# ppiA – Peptidyl-prolyl cis-trans isomerase A, Escherichia coli

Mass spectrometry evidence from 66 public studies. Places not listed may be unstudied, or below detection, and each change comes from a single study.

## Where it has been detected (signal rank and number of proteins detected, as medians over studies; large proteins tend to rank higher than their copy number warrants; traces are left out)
- cultured cells (Escherichia coli with Escherichia phage hildybeyeler)  no. 540 of 2400 (1 study)
- cultured cells (Escherichia coli with Piromyces finnis)  no. 460 of 1600 (1 study)
- biofilm  no. 550 of 2100 (2 studies, 450 to 660)
- cultured cells  no. 600 of 1700 (59 studies, middle half 430 to 840)
- cultured cells (Escherichia coli with Escherichia virus T7)  no. 780 of 2700 (1 study)
- cultured cells (Escherichia coli with Eggerthella lenta)  no. 830 of 1300 (1 study)

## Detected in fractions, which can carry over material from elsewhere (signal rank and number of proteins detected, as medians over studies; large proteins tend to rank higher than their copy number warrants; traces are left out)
- cultured cells, cell surface  no. 120 of 700 (1 study)
- cultured cells, extracellular vesicles  no. 140 of 660 (2 studies, 110 to 160)
- cultured cells, soluble fraction  no. 550 of 2100 (1 study)

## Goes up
- nitroxoline-resistant mutant M1 vs wild type [Escherichia coli ATCC 25922 grown to early stationary phase in Mueller-Hinton broth]: 1.7× (n=4)
- 2,2'-dipyridyl (iron chelation) vs no chelator, in tusA deletion [Escherichia coli BW25113 cells grown anaerobically in LB with nitrate]: 1.6× (n=3)
- evolved K4Me1 vs K4e parental strain [engineered formatotrophic Escherichia coli K4 strains]: 4.1× (n=3)
- evolved K4Me2 vs K4e parental strain [engineered formatotrophic Escherichia coli K4 strains]: 3.3× (n=3)
- tolC ybjP double deletion vs wild type, exponential phase [Escherichia coli BW25113 cells grown in Mueller Hinton broth, exponential phase]: 1.5× (n=3)
- EPEC-1 TirAA infection (2 h) vs uninfected [human SNU-C5 colorectal cancer cells]: 46× (n=2)

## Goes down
- dnaKJ and lon deletion vs wild type [Escherichia coli MG1655 cells grown in LB]: 2.3× (n=2)
- fur ryhB double deletion vs wild type, anaerobic growth [uropathogenic Escherichia coli CFT073 cells grown in MOPS glucose minimal medium]: 5× (n=3)
- aerobic vs anaerobic growth, wild type [Escherichia coli K-12 MG1655 cells grown in MOPS glucose minimal medium]: 1.5× (n=3)
- 90 min outgrowth vs stationary phase (0 min) [Escherichia coli K-12 cells growing in LB]: 8× (n=2)
- evolved K4Me2 vs K4e parental strain, during mevalonate production [engineered formatotrophic Escherichia coli K4 strains carrying the mevalonate pathway plasmid]: 3.5× (n=4)

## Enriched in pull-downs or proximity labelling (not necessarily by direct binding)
- Resc4 pull-down vs column without bait [soluble lysate of Escherichia coli on Ni-NTA columns]: quantified only in Resc4 bait (n=2)

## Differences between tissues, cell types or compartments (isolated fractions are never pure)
- outer membrane vesicles vs parent whole bacteria [Escherichia coli cultured cells]: 3.3× higher (n=3)